**Purine nucleoside phosphorylase DeoD-type (deoD), Lactococcus lactis**

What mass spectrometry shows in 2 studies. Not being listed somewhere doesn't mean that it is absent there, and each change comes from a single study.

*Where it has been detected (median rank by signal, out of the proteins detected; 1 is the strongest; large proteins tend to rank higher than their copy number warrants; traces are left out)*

- cultured cells	#160 of 890 (1 study)
- cultured cells	#190 of 1000 (1 study)

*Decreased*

- pH 8 vs pH 6 — Lactococcus lactis subsp. lactis biovar diacetylactis FM03 cells from lactose-limited chemostats — 1.6× (n=4)